## Eogt, EGF domain-specific O-linked N-acetylglucosamine transferase in Rattus norvegicus

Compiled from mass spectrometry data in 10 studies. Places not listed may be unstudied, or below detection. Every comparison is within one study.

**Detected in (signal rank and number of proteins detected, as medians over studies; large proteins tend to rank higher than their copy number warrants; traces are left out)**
* NR8383 cells; #930 of 1300 (1 study)
* prostate; #1700 of 3900 (1 study)
* INS-1E cells; #3500 of 10000 (1 study)
* lateral septum; #2600 of 3800 (1 study)
* cultured neuronal cells; #3500 of 6300 (1 study)
* neurointermediate lobe of pituitary; #4000 of 7400 (2 studies, 3900 to 4100)
* bone marrow mesenchymal stromal cells; #4000 of 7300 (1 study)
* glomerulus; #3900 of 6200 (1 study)

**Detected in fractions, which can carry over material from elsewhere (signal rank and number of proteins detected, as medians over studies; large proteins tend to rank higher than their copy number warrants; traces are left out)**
* INS-1E cells, membranes; #2400 of 9300 (1 study)

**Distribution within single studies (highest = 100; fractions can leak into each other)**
* fractions of INS-1E cells: membranes 100, whole 58, nucleus 19, cytoplasm 8

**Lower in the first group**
* angiotumoroids of primary rat breast tumor cells co-cultured with adipose-derived microvascular fragments in low-attachment culture vs spheroids of primary rat breast tumor cells grown in low-attachment culture | angiotumoroid (tumor cells plus microvascular fragments) vs tumor cell spheroid | 2.1x (n=4)

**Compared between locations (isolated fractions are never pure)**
* Rattus norvegicus INS-1E cells | cytoplasm vs total lysate | 9.5x lower (n=3)
* Rattus norvegicus INS-1E cells | nucleus vs total lysate | 3.1x lower (n=3)